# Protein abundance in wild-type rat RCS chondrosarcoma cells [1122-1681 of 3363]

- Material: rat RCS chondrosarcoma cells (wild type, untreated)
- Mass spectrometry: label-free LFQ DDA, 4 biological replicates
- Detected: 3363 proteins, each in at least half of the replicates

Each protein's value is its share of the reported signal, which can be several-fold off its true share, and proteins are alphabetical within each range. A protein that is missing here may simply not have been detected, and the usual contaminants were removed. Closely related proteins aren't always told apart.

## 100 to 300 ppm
- 3-ketoacyl-CoA thiolase, mitochondrial (Acaa2)
- Acetyl-CoA carboxylase 1 (Acaca)
- Delta-aminolevulinic acid dehydratase (Alad)
- AP-2 complex subunit alpha-2 (Ap2a2)
- AP-3 complex subunit beta (Ap3b1)
- ADP-ribosylation factor GTPase-activating protein 1 (Arfgap1)
- ADP-ribosylation factor-like protein 3 (Arl3)
- ATP synthase F(1) complex subunit delta, mitochondrial (Atp5f1d)
- Barrier-to-autointegration factor (Banf1)
- Ribosome biogenesis protein BOP1 (Bop1)
- Golgi-resident adenosine 3',5'-bisphosphate 3'-phosphatase (Bpnt2)
- Ribosome biogenesis protein BRX1 homolog (Brix1)
- Transcription factor BTF3 (Btf3l4)
- eIF5-mimic protein 1 (Bzw2)
- Non-muscle caldesmon (Cald1)
- Carbonyl reductase [NADPH] 1 (Cbr1)
- CD109 antigen (Cd109)
- Cell division cycle 5-like protein (Cdc5l)
- Calcium homeostasis endoplasmic reticulum protein (Cherp)
- Cytoskeleton associated protein 2 (Ckap2)
- ATP-dependent Clp protease proteolytic subunit (Clpp)
- COP9 signalosome complex subunit 6 (Cops6)
- Cytochrome c oxidase subunit 5A, mitochondrial (Cox5a)
- Cytochrome c oxidase subunit 5B, mitochondrial (Cox5b)
- Probable ATP-dependent RNA helicase DDX47 (Ddx47)
- deoxyribose-phosphate aldolase (Dera)
- ATP-dependent RNA helicase DHX29 (Dhx29)
- DnaJ heat shock protein family (Hsp40) member A3 (Dnaja3)
- DnaJ homolog subfamily C member 10 (Dnajc10)
- DnaJ homolog subfamily C member 7 (Dnajc7)
- Aspartyl aminopeptidase (Dnpep)
- Developmentally regulated GTP binding protein 2 (Drg2)
- Enoyl-CoA hydratase, mitochondrial (Echs1)
- Protein FAM3C (Fam3c)
- Fibroblast growth factor receptor (Fgfr3)
- Ras GTPase-activating protein-binding protein 2 (G3bp2)
- Golgi apparatus protein 1 (Glg1)
- Glia maturation factor beta (Gmfb)
- Growth factor receptor-bound protein 2 (Grb2)
- Glutathione S-transferase Mu 5 (Gstm5)
- Beta-glucuronidase (Gusb)
- Histone H3.1 (H3-3b)
- Heme-binding protein 1 (Hebp1)
- Beta-hexosaminidase subunit alpha (Hexa)
- 3-hydroxyisobutyrate dehydrogenase, mitochondrial (Hibadh)
- MCTS family member 2 (Hm13)
- Kelch-like protein 22 (Klhl22)
- Importin subunit alpha (Kpna4)
- DNA ligase (Lig3)
- Lamin B2 (Lmnb2)
- Leucine rich repeat containing 40 (Lrrc40)
- Mago homolog B, exon junction complex subunit (Magohb)
- Microtubule-associated protein RP/EB family member 2 (Mapre2)
- Multiple coagulation factor deficiency protein 2 homolog (Mcfd2)
- Protein MEMO1 (Memo1)
- Methionine aminopeptidase 2 (Metap2)
- Large ribosomal subunit protein uL10m (Mrpl10)
- Large ribosomal subunit protein bL19m (Mrpl19)
- Metastasis-associated gene family, member 2 (Mta2)
- Exosome RNA helicase MTR4 (Mtrex)
- Nae1
- NAD(P)H-hydrate epimerase (Naxe)
- Nicastrin (Ncstn)
- HECT-type E3 ubiquitin transferase (Nedd4l)
- NOC2-like nucleolar associated transcriptional repressor (Noc2l)
- Nardilysin (Nrdc)
- Sterol-4-alpha-carboxylate 3-dehydrogenase, decarboxylating (Nsdhl)
- Cytosolic Fe-S cluster assembly factor NUBP2 (Nubp2)
- Bis(5'-nucleosyl)-tetraphosphatase [asymmetrical] (Nudt2)
- Nuclear pore complex protein Nup133 (Nup133)
- Nucleoporin 160 (Nup160)
- Pyruvate dehydrogenase E1 component subunit beta, mitochondrial (Pdhb)
- Pescadillo homolog (Pes1)
- Prefoldin subunit 2 (Pfdn2)
- Phosphatidylinositol glycan anchor biosynthesis, class T (Pigt)
- Phosphatidylinositol transfer protein alpha isoform (Pitpna)
- Purine nucleoside phosphorylase (Pnp)
- GDP-fucose protein O-fucosyltransferase 2 (Pofut2)
- Protein O-glucosyltransferase 1 (Poglut1)
- PPFIA binding protein 1 (Ppfibp1)
- Peptidyl-prolyl cis-trans isomerase F, mitochondrial (Ppif)
- DNA primase large subunit (Prim2)
- Protein kinase C alpha type (Prkca)
- Pre-mRNA-processing factor 6 (Prpf6)
- Phosphoribosyl pyrophosphate synthase-associated protein 1 (Prpsap1)
- Phosphoribosyl pyrophosphate synthase-associated protein 2 (Prpsap2)
- Proteasome subunit beta type-7 (Psmb7)
- Paraspeckle component 1 (Pspc1)
- Ptrh2
- Pumilio homolog 3 (Pum3)
- RNA-binding protein 8A (Rbm8a)
- Replication factor C subunit 2 (Rfc2)
- 2-iminobutanoate/2-iminopropanoate deaminase (Rida)
- Replication protein A 32 kDa subunit (Rpa2)
- Large ribosomal subunit protein eL36 (Rpl36)
- Regulation of nuclear pre-mRNA domain-containing protein (Rprd1b)
- Protein S100-A10 (S100a10)
- Sorting and assembly machinery component 50 homolog (Samm50)
- Sec1 family domain-containing protein 1 (Scfd1)
- Protein scribble homolog (Scrib)
- SEC24 homolog C, COPII coat complex component (Sec24c)
- Septin-11 (Septin11)
- Splicing factor 3a, subunit 3 (Sf3a3)
- Superkiller complex protein 8 (Skic8)
- WD40 repeat-containing protein SMU1 (Smu1)
- Snrnp70
- U1 small nuclear ribonucleoprotein A (Snrpa)
- Small nuclear ribonucleoprotein-associated protein B (Snrpb/Snrpn)
- Sorting nexin 12 (Snx12)
- Sorting nexin-5 (Snx5)
- Serine/arginine-rich splicing factor 5 (Srsf5)
- Stathmin (Stmn1)
- Succinyl-CoA ligase subunit beta (Sucla2)
- Switching B-cell complex subunit SWAP70 (Swap70)
- Tubulin-folding cofactor B (Tbcb)
- Testis-expressed protein 101 (Tex101)
- TRK-fused gene protein (Tfg)
- tRNA (32-2'-O)-methyltransferase regulator THADA (Thada)
- Mitochondrial import inner membrane translocase subunit TIM44 (Timm44)
- Transmembrane emp24 domain-containing protein 7 (Tmed7)
- dolichyl-phosphate-mannose--protein mannosyltransferase (Tmtc3)
- Torsin-3A (Tor3a)
- Twinfilin-1 (Twf1)
- UDP-N-acetylglucosamine pyrophosphorylase 1 (Uap1)
- NEDD8-activating enzyme E1 catalytic subunit (Uba3)
- Ubiquitin-conjugating enzyme E2K (Ube2k)
- Ubiquitin-conjugating enzyme E2O (Ube2o)
- E3 ubiquitin-protein ligase (Ubr2)
- Ubiquitin recognition factor in ER-associated degradation protein 1 (Ufd1)
- Ubiquitin-fold modifier 1 (Ufm1)
- Vbp1
- Deubiquitinating protein VCPIP1 (Vcpip1)
- Serine/threonine-protein kinase VRK1 (Vrk1)
- WASH complex subunit 4 (Washc4)
- WD repeat domain 11 (Wdr11)
- Ribosome biogenesis protein WDR12 (Wdr12)
- Xylosyltransferase 1 (Xylt1)

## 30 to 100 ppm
- ATP-binding cassette sub-family B member 6 (Abcb6)
- ATP-binding cassette sub-family F member 3 (Abcf3)
- Active breakpoint cluster region-related protein (Abr)
- Acetyl-CoA acetyltransferase, cytosolic (Acat2)
- Medium-chain acyl-CoA ligase ACSF2, mitochondrial (Acsf2)
- Actin-like protein 6A (Actl6a)
- Actin-related protein 10 (Actr10)
- Alpha-centractin (Actr1a)
- Adenosine deaminase (Ada)
- Apoptosis-inducing factor 1, mitochondrial (Aifm1)
- AH receptor-interacting protein (Aip)
- Adenylate kinase 4, mitochondrial (Ak4)
- A-kinase anchor protein 8 (Akap8)
- RAC-alpha serine/threonine-protein kinase (Akt1)
- Aldehyde dehydrogenase family 16 member A1 (Aldh16a1)
- Alpha-1,3/1,6-mannosyltransferase ALG2 (Alg2)
- AMP deaminase 2 (Ampd2)
- Anaphase-promoting complex subunit 2 (Anapc2)
- Anaphase-promoting complex subunit 5 (Anapc5)
- Acidic leucine-rich nuclear phosphoprotein 32 family member E (Anp32e)
- Annexin (Anxa7)
- AP-1 complex subunit mu-1 (Ap1m1)
- Acylamino-acid-releasing enzyme (Apeh)
- Aqr
- Brefeldin A-inhibited guanine nucleotide-exchange protein 1 (Arfgef1)
- Arylsulfatase B (Arsb)
- ASH2 like histone lysine methyltransferase complex subunit (Ash2l)
- Isoaspartyl peptidase/L-asparaginase (Asrgl1)
- Ubiquitin-like-conjugating enzyme ATG3 (Atg3)
- Sodium/potassium-transporting ATPase subunit beta-1 (Atp1b1)
- ATP synthase F(1) complex subunit epsilon, mitochondrial (Atp5f1e)
- ATP synthase F(0) complex subunit f, mitochondrial (Atp5mf)
- ATP synthase F(0) complex subunit g, mitochondrial (Atp5mg)
- ATP synthase F(0) complex subunit k, mitochondrial (Atp5mk)
- V-type proton ATPase subunit H (Atp6v1h)
- Beta-1,3-glucosyltransferase (B3glct)
- BRISC and BRCA1-A complex member 2 (Babam2)
- Bag3
- BRCA2 and CDKN1A-interacting protein (Bccip)
- BCL2-associated transcription factor 1, isoform CRA_a (Bclaf1)
- BolA-like protein 2 (Bola2)
- BRO1 domain-containing protein BROX (Brox)
- Basigin (Bsg)
- Calcium binding protein 39-like (Cab39l)
- Calcium/calmodulin-dependent protein kinase type II subunit delta (Camk2d)
- F-actin-capping protein subunit alpha-1 (Capza1)
- Cell division cycle and apoptosis regulator protein 1 (Ccar1)
- CDK5 regulatory subunit-associated protein 3 (Cdk5rap3)
- cyclin-dependent kinase (Cdk6)
- CCAAT/enhancer-binding protein zeta (Cebpz)
- Chondroadherin-like protein (Chadl)
- Coiled-coil-helix-coiled-coil-helix domain containing 3 (Chchd3)
- Charged multivesicular body protein 4B (Chmp4b)
- Cysteine and histidine-rich domain-containing protein 1 (Chordc1)
- CDGSH iron-sulfur domain-containing protein 1 (Cisd1)
- Cytoplasmic linker associated protein 1 (Clasp1)
- Chloride channel CLIC-like protein 1 (Clcc1)
- C-type lectin domain family 11 member A (Clec11a)
- Enthoprotin (Clint1)
- ATP-dependent clpX-like chaperone, mitochondrial (Clpx)
- Clustered mitochondria protein homolog (Cluh)
- CCHC-type zinc finger nucleic acid binding protein (Cnbp)
- Leukocyte cell-derived chemotaxin 1 (Cnmd)
- Cnot7
- CCR4-NOT transcription complex subunit 9 (Cnot9)
- Collagen type VI alpha 2 chain (Col6a2)
- COMM domain containing 9 (Commd9)
- COP9 signalosome subunit 7A (Cops7a)
- COP9 signalosome complex subunit 8 (Cops8)
- Ubiquinone biosynthesis protein COQ9, mitochondrial (Coq9)
- Coronin-1B (Coro1b)
- Cytochrome c oxidase subunit 6A1, mitochondrial (Cox6a1)
- Copine-1 (Cpne1)
- Oxygen-dependent coproporphyrinogen-III oxidase, mitochondrial (Cpox)
- Carnitine O-palmitoyltransferase 2, mitochondrial (Cpt2)
- Adapter molecule crk (Crk)
- Crystallin zeta like 1 (Cryzl1)
- Casein kinase I isoform alpha (Csnk1a1)
- Cystatin-B (Cstb)
- Cleavage stimulation factor subunit 3 (Cstf3)
- C-terminal-binding protein 1 (Ctbp1)
- Catenin beta-1 (Ctnnb1)
- Beta-catenin-like protein 1 (Ctnnbl1)
- Cathepsin B (Ctsb)
- Death-associated protein 1 (Dap)
- Small ribosomal subunit protein mS29 (Dap3)
- Drebrin-like protein (Dbnl)
- m7GpppX diphosphatase (Dcps)
- Deoxycytidylate deaminase (Dctd)
- Dynactin 3-like 1 (Dctn3)
- Dynactin subunit 4 (Dctn4)
- DDHD domain containing 2 (Ddhd2)
- RNA helicase (Ddx19a)
- Probable ATP-dependent RNA helicase DDX27 (Ddx27)
- 2,4-dienoyl-CoA reductase [(3E)-enoyl-CoA-producing], mitochondrial (Decr1)
- Sphingolipid delta(4)-desaturase DES1 (Degs1)
- Dihydrofolate reductase (Dhfr)
- Deoxyhypusine synthase (Dhps)
- ATP-dependent RNA helicase DHX30 (Dhx30)
- Dimt1
- H/ACA ribonucleoprotein complex subunit DKC1 (Dkc1)
- Dihydrolipoyllysine-residue acetyltransferase component of pyruvate dehydrogenase complex, mitochondrial (Dlat)
- Dihydrolipoyllysine-residue succinyltransferase component of 2-oxoglutarate dehydrogenase complex, mitochondrial (Dlst)
- Dynamin-2 (Dnm2)
- Deoxyhypusine hydroxylase (Dohh)
- Dolichyldiphosphatase (Dolpp1)
- Dolichol-phosphate mannosyltransferase subunit 1 (Dpm1)
- dipeptidyl-peptidase IV (Dpp9)
- Dihydropyrimidinase-related protein 5 (Dpysl5)
- Deoxyuridine 5'-triphosphate nucleotidohydrolase (Dut)
- Cytoplasmic dynein 1 intermediate chain 2 (Dync1i2)
- Dynein light chain roadblock-type 1 (Dynlrb1)
- Dynein light chain Tctex-type 1 (Dynlt1)
- EBNA1 binding protein 2 (Ebna1bp2)
- Augurin (Ecrg4)
- Enhancer of mRNA-decapping protein 4 (Edc4)
- EH domain-containing protein 3 (Ehd3)
- EH-domain containing 4 (Ehd4)
- Eukaryotic translation initiation factor 1A (Eif1a)
- Eukaryotic translation initiation factor 2A (Eif2a)
- Interferon-induced, double-stranded RNA-activated protein kinase (Eif2ak2)
- Translation initiation factor eIF2B subunit alpha (Eif2b1)
- Translation initiation factor eIF2B subunit epsilon (Eif2b5)
- Eukaryotic initiation factor 4A-II (Eif4a2)
- ER membrane protein complex subunit 2 (Emc2)
- Emerin (Emd)
- Enolase-phosphatase E1 (Enoph1)
- Transcription and mRNA export factor ENY2 (Eny2)
- Mammalian ependymin-related protein 1 (Epdr1)
- EPM2A interacting protein 1 (Epm2aip1)
- Epidermal growth factor receptor substrate 15-like 1 (Eps15l1)
- Endoplasmic reticulum aminopeptidase 1 (Erap1)
- ELKS/Rab6-interacting/CAST family member 1 (Erc1)
- Endoplasmic reticulum metallopeptidase 1 (Ermp1)
- Extended synaptotagmin-1 (Esyt1)
- RNA-binding protein EWS (Ewsr1)
- Exostosin glycosyltransferase 2 (Ext2)
- Protein FAM98A (Fam98a)
- Fatty acyl-CoA reductase 1 (Far1)
- FERM, ARHGEF and pleckstrin domain-containing protein 1 (Farp1)
- Fibulin-1 (Fbln1)
- F-box/WD repeat-containing protein 8 (Fbxw8)
- Fermitin family homolog 2 (Drosophila) (Fermt2)
- Pre-mRNA 3'-end-processing factor FIP1 (Fip1l1)
- Peptidyl-prolyl cis-trans isomerase (Fkbp2)
- Fibronectin type III domain containing 3B (Fndc3b)
- Focadhesin (Focad)
- FRY microtubule binding protein (Fry)
- pre-rRNA 2'-O-ribose RNA methyltransferase FTSJ3 (Ftsj3)
- Glutamate--cysteine ligase regulatory subunit (Gclm)
- GDP-L-fucose synthase (Gfus)
- Gamma-glutamyl hydrolase (Ggh)
- Growth hormone-inducible transmembrane protein (Ghitm)
- GDP-mannose 4,6 dehydratase (Gmds)
- Gmppb
- Guanine nucleotide-binding protein G(i) subunit alpha-2 (Gnai2/Gnai1)
- Bifunctional UDP-N-acetylglucosamine 2-epimerase/N-acetylmannosamine kinase (Gne)
- Guanine nucleotide-binding protein-like 3 (Gnl3)
- Dihydroxyacetone phosphate acyltransferase (Gnpat)
- Golgin subfamily A member 2 (Golga2)
- Glutathione peroxidase (Gpx8)
- GrpE protein homolog 1, mitochondrial (Grpel1)
- Glutamate-rich WD repeat-containing protein 1 (Grwd1)
- Glutathione reductase (Gsr)
- Glutathione S-transferase alpha-3 (Gsta3)
- Histone acetyltransferase type B catalytic subunit (Hat1)
- Histone deacetylase 1 (Hdac1)
- Histone deacetylase (Hdac2)
- Hepatoma-derived growth factor (Hdgf)
- Hepatoma-derived growth factor-related protein 2 (Hdgfl2)
- HEAT repeat-containing protein 3 (Heatr3)
- HIG1 domain family member 1A, mitochondrial (Higd1a)
- Heterochromatin protein 1-binding protein 3 (Hp1bp3)
- Histone PARylation factor 1 (Hpf1)
- Very-long-chain 3-oxoacyl-CoA reductase (Hsd17b12)
- Peroxisomal multifunctional enzyme type 2 (Hsd17b4)
- Heat shock 70 kDa protein 13 (Hspa13)
- Protein HTATIP2 (Htatip2)
- Serine protease HTRA2, mitochondrial (Htra2)
- Isocitrate dehydrogenase [NAD] subunit gamma 1, mitochondrial (Idh3g)
- Inositol monophosphatase 1 (Impa1)
- Phosphatidylinositol 3,4,5-trisphosphate 5-phosphatase 2 (Inppl1)
- Ipo11
- Insulin receptor substrate 1 (Irs1)
- Integrin subunit alpha 10 (Itga10)
- Integrin subunit alpha V (Itgav)
- Protein jagunal homolog 1 (Jagn1)
- Bifunctional arginine demethylase and lysyl-hydroxylase JMJD6 (Jmjd6)
- ER lumen protein-retaining receptor 2 (Kdelr2)
- Importin subunit alpha (Kpna6)
- La-related protein 7 (Larp7)
- Galectin-1 (Lgals1)
- Lectin, mannose-binding 2-like (Lman2l)
- LOC501282
- Acyl carrier protein (LOC683884)
- Cytochrome b-c1 complex subunit 7 (LOC685596)
- Lysophospholipid acyltransferase 5 (Lpcat3)
- Leucine rich repeat containing 47 (Lrrc47)
- Leucine-rich repeat and WD repeat-containing protein 1 (Lrwd1)
- LSM12 homolog (Lsm12)
- Luc7l
- Acyl-protein thioesterase 2 (Lypla2)
- Microtubule-associated protein 1S (Map1s)
- Dual specificity mitogen-activated protein kinase kinase 1 (Map2k1)
- Dual specificity mitogen-activated protein kinase kinase 2 (Map2k2)
- Mitogen-activated protein kinase 14 (Mapk14)
- Microtubule-associated protein RP/EB family member 3 (Mapre3)
- Muscleblind-like splicing regulator 1 (Mbnl1)
- Mini-chromosome maintenance complex-binding protein (Mcmbp)
- Malignant T-cell-amplified sequence 1 (Mcts1)
- Mdn1
- Large ribosomal subunit protein bL12m (Mrpl12)
- Mitochondrial ribosomal protein L13 (Mrpl13)
- Large ribosomal subunit protein bL17m (Mrpl17)
- Mitochondrial ribosomal protein S22 (Mrps22)
- Small ribosomal subunit protein mS23 (Mrps23)
- Small ribosomal subunit protein uS5m (Mrps5)
- Mrps9
- Mrto4
- NADH-ubiquinone oxidoreductase chain 5 (Mt-nd5)
- S-methyl-5-thioadenosine phosphorylase (Mtap)
- Metaxin 2 (Mtx2)
- MYG1 exonuclease (Myg1)
- N-terminal amino-acid N(alpha)-acetyltransferase NatA (Naa10)
- H/ACA ribonucleoprotein complex non-core subunit NAF1 (Naf1)
- Alpha-N-acetylgalactosaminidase (Naga)
- Alpha-N-acetylglucosaminidase (Naglu)
- Nicotinamide phosphoribosyltransferase (Nampt)
- ATP-dependent (S)-NAD(P)H-hydrate dehydratase (Naxd)
- NBAS subunit of NRZ tethering complex (Nbas)
- Non-SMC condensin I complex, subunit G (Ncapg)
- Neutral cholesterol ester hydrolase 1 (Nceh1)
- Nck-associated protein 1 (Nckap1)
- Protein NDRG2 (Ndrg2)
- NADH dehydrogenase [ubiquinone] 1 alpha subcomplex subunit 2 (Ndufa2)
- NADH dehydrogenase [ubiquinone] 1 alpha subcomplex assembly factor 4 (Ndufaf4)
- NADH dehydrogenase [ubiquinone] 1 beta subcomplex subunit 10 (Ndufb10)
- NADH dehydrogenase [ubiquinone] 1 subunit C2 (Ndufc2)
- Ndufs7
- Neudesin (Nenf)
- NHL repeat-containing protein 2 (Nhlrc2)
- Deaminated glutathione amidase (Nit1)
- Nucleolar complex protein 4 homolog (Noc4l)
- N-acetylneuraminate lyase (Npl)
- Nuclear receptor-binding protein (Nrbp1)
- Cytosolic purine 5'-nucleotidase (Nt5c2)
- 5'-nucleotidase domain-containing protein 2 (Nt5dc2)
- Nucleobindin-2 (Nucb2)
- Nuclear FMR1 interacting protein 2 (Nufip2)
- Nuclear mitotic apparatus protein 1 (Numa1)
- Nuclear pore complex protein Nup107 (Nup107)
- Nucleoporin 214 (Nup214)
- Nucleoporin Nup37 (Nup37)
- Nuclear pore complex protein Nup50 (Nup50)
- Nuclear pore complex protein Nup85 (Nup85)
- Nuclear pore complex protein Nup98-Nup96 (Nup98)
- OCIA domain-containing protein 1 (Ociad1)
- Protein O-GlcNAcase (Oga)
- Oxysterol-binding protein (Osbpl8)
- ubiquitinyl hydrolase 1 (Otud6b)
- Succinyl-CoA:3-ketoacid coenzyme A transferase 1, mitochondrial (Oxct1)
- Protein associated with LIN7 2, MAGUK p55 family member (Pals2)
- Polysaccharide biosynthesis domain containing 1 (Pbdc1)
- PCI domain-containing protein 2 (Pcid2)
- Protein-L-isoaspartate(D-aspartate) O-methyltransferase (Pcmt1)
- Pdk3
- PDZ and LIM domain protein 7 (Pdlim7)
- Pyridoxal-dependent decarboxylase domain-containing protein 1 (Pdxdc1)
- Proline-, glutamic acid- and leucine-rich protein 1 (Pelp1)
- Xaa-Pro dipeptidase (Pepd)
- Phosphoacetylglucosamine mutase (Pgm3)
- Membrane-associated progesterone receptor component 2 (Pgrmc2)
- Phosphatidylinositol-binding clathrin assembly protein (Picalm)
- Peptidyl-prolyl cis-trans isomerase (Pin1)
- Phosphatidylinositol transfer protein beta isoform (Pitpnb)
- Pleiotropic regulator 1 (Plrg1)
- Phosphomannomutase (Pmm2)
- GDP-fucose protein O-fucosyltransferase 1 (Pofut1)
- Protein O-glucosyltransferase 3 (Poglut3)
- DNA polymerase (Pola1)
- Polr1c
- DNA-directed RNA polymerase (Polr2b)
- NADPH--cytochrome P450 reductase (Por)
- inorganic diphosphatase (Ppa2)
- Protein phosphatase methylesterase 1 (Ppme1)
- Protein phosphatase 1 regulatory subunit 1B (Ppp1r1b)
- Serine/threonine-protein phosphatase 2A 65 kDa regulatory subunit A beta isoform (Ppp2r1b)
- Serine/threonine-protein phosphatase 2A 55 kDa regulatory subunit B alpha isoform (Ppp2r2a)
- Serine/threonine-protein phosphatase 2A 56 kDa regulatory subunit (Ppp2r5d)
- Protein phosphatase 3 catalytic subunit alpha (Ppp3ca)
- Palmitoyl-protein thioesterase 1 (Ppt1)
- Interferon-inducible double-stranded RNA-dependent protein kinase activator A (Prkra)
- Protein arginine N-methyltransferase 3 (Prmt3)
- U4/U6 small nuclear ribonucleoprotein Prp3 (Prpf3)
- Pre-mRNA-splicing factor 38B (Prpf38b)
- U4/U6 small nuclear ribonucleoprotein Prp4 (Prpf4)
- 26S proteasome non-ATPase regulatory subunit 9 (Psmd9)
- Proteasome activator complex subunit 2 (Psme2)
- Phosphoserine phosphatase (Psph)
- Small ribosomal subunit protein mS39 (Ptcd3)
- Prostacyclin synthase (Ptgis)
- Prothymosin alpha (Ptma)
- Parathymosin (Ptms)
- Transcriptional activator protein Pur-alpha (Pura)
- KH domain-containing RNA-binding protein QKI (Qki)
- Queuosine 5'-phosphate N-glycosylase/hydrolase (Qng1)
- small monomeric GTPase (Rab5b)
- Ran-binding protein 3 (Ranbp3)
- Rap1 GTPase-GDP dissociation stimulator 1 (Rap1gds1)
- RNA binding motif protein 25 (Rbm25)
- RNA-binding motif protein, X chromosome retrogene-like (Rbmxrtl/Rbmxl1)
- Regulator of chromosome condensation 1 (Rcc1)
- Radixin (Rdx)
- ATP-dependent DNA helicase Q1 (Recql)
- Receptor expression-enhancing protein 5 (Reep5)
- Protein RER1 (Rer1)
- GTP-binding protein Rheb (Rheb)
- RNA-binding protein RO60 (Ro60)
- Ribosome production factor 2 homolog (Rpf2)
- Large ribosomal subunit protein uL29 (Rpl35)
- Ribonuclease P/MRP subunit p30 (Rpp30)
- RNA 3'-terminal phosphate cyclase (Rtca)
- Reticulon-3 (Rtn3)
- RWD domain-containing protein 4 (Rwdd4)
- Scaffold attachment factor B1 (Safb)
- Scavenger receptor class B member 1 (Scarb1)
- Retinoid-inducible serine carboxypeptidase (Scpep1)
- N-terminal kinase-like protein (Scyl1)
- SCY1-like protein 2 (Scyl2)
- Stromal cell derived factor 2 (Sdf2)
- Stromal cell-derived factor 2-like 1 (Sdf2l1)
- SEC24 homolog A, COPII coat complex component (Sec24a)
- SEC24 homolog B, COPII coat complex component (Sec24b)
- Sec61b
- Seh1l
- Septin-5 (Septin5)
- Splicing factor 3b, subunit 2 (Sf3b2)
- Small glutamine-rich tetratricopeptide repeat-containing protein alpha (Sgta)
- Endophilin-B1 (Sh3glb1)
- Nucleotide exchange factor SIL1 (Sil1)
- Electrogenic aspartate/glutamate antiporter SLC25A12, mitochondrial (Slc25a12)
- Mitochondrial adenyl nucleotide antiporter SLC25A24 (Slc25a24)
- Slc35b2
- SRA stem-loop-interacting RNA-binding protein, mitochondrial (Slirp)
- Small ArfGAP 1 (Smap1)
- SWI/SNF-related matrix-associated actin-dependent regulator of chromatin subfamily A member 4 (Smarca4)
- Smarca5
- SWI/SNF related, matrix associated, actin dependent regulator of chromatin, subfamily c, member 1 (Smarcc1)
- SWI/SNF related, matrix associated, actin dependent regulator of chromatin, subfamily c, member 2 (Smarcc2)
- Structural maintenance of chromosomes protein 3 (Smc3)
- Sphingomyelin phosphodiesterase 3 (Smpd3)
- Sphingomyelin phosphodiesterase 4 (Smpd4)
- Small nuclear ribonucleoprotein polypeptide A' (Snrpa1)
- Small nuclear ribonucleoprotein G (Snrpg)
- Sorting nexin-3 (Snx3)
- Superoxide dismutase [Mn], mitochondrial (Sod2)
- Transcription factor SOX-5 (Sox5)
- Transcription factor SOX-9 (Sox9)
- C-Jun-amino-terminal kinase-interacting protein 4 (Spag9)
- Signal peptidase complex subunit 2 (Spcs2)
- SPRY domain-containing protein 4 (Spryd4)
- LOC683667 protein (Sri)
- Signal recognition particle subunit SRP54 (Srp54)
- SRSF protein kinase 1 (Srpk1)
- Signal recognition particle receptor subunit alpha (Srpra)
- Signal recognition particle receptor subunit beta (Srprb)
- Signal transducing adapter molecule 2 (Stam2)
- Signal transducer and activator of transcription 3 (Stat3)
- Signal transducer and activator of transcription 5A (Stat5a)
- Activated RNA polymerase II transcriptional coactivator p15 (Sub1)
- Sulfotransferase (Sult5a1)
- Sad1 and UNC84 domain containing 2 (Sun2)
- Symplekin scaffold protein (Sympk)
- Tbl2
- TRPM8 channel-associated factor 1 (Tcaf1)
- Transcription elongation factor A protein 1 (Tcea1)
- Testis expressed 10 (Tex10)
- Nucleolysin TIAR (Tial1)
- Mitochondrial import inner membrane translocase subunit TIM50 (Timm50)
- Thymidine kinase (Tk1)
- Talin 2 (Tln2)
- Transmembrane 9 superfamily member 4 (Tm9sf4)
- Transmembrane emp24 domain-containing protein 2 (Tmed2)
- Thioredoxin-related transmembrane protein 2 (Tmx2)
- Mitochondrial import receptor subunit TOM20 homolog (Tomm20)
- Mitochondrial import receptor subunit TOM40 homolog (Tomm40)
- Tropomyosin alpha-4 chain (Tpm4)
- Thiopurine S-methyltransferase (Tpmt)
- Transformer-2 protein homolog beta (Tra2b)
- E3 ubiquitin-protein ligase TRIM47 (Trim47)
- Pachytene checkpoint protein 2 homolog (Trip13)
- Trmt2a
- Tumor susceptibility gene 101 protein (Tsg101)
- Translin-associated protein X (Tsnax)
- Translocator protein (Tspo)
- Thiosulfate sulfurtransferase (Tst)
- Tubgcp2
- Thioredoxin domain-containing protein 12 (Txndc12)
- Thioredoxin domain-containing protein 17 (Txndc17)
- U2 small nuclear RNA auxiliary factor 1 (U2af1)
- Ubiquitin-like modifier-activating enzyme 5 (Uba5)
- Ubiquitin-like modifier-activating enzyme 6 (Uba6)
- Ube2m
- Ubiquitin conjugation factor E4 (Ube4b)
- Ubiquilin-1 (Ubqln1)
- Ubiquitin carboxyl-terminal hydrolase isozyme L3 (Uchl3)
- Ubiquitin carboxyl-terminal hydrolase (Uchl5)
- Ubiquitin-fold modifier-conjugating enzyme 1 (Ufc1)
- Cytochrome b-c1 complex subunit Rieske, mitochondrial (Uqcrfs1)
- Cytochrome b-c1 complex subunit 8 (Uqcrq)
- Ubiquitin carboxyl-terminal hydrolase 10 (Usp10)
- Ubiquitin carboxyl-terminal hydrolase (Usp47)
- Vacuolar protein-sorting-associated protein 25 (Vps25)
- Vacuolar protein sorting-associated protein 26A (Vps26a)
- Vacuolar protein sorting-associated protein 4A (Vps4a)
- WW domain-binding protein 2 (Wbp2)
- Exportin 7 (Xpo7)
- Zinc finger CCCH domain-containing protein 15 (Zc3h15)
- RCG33491, isoform CRA_b (Zfp207)
- Zinc-regulated GTPase metalloprotein activator 1 (Zng1)
- Zinc finger protein ZPR1 (Zpr1)
- Centromere/kinetochore protein zw10 homolog (Zw10)
- Zyxin (Zyx)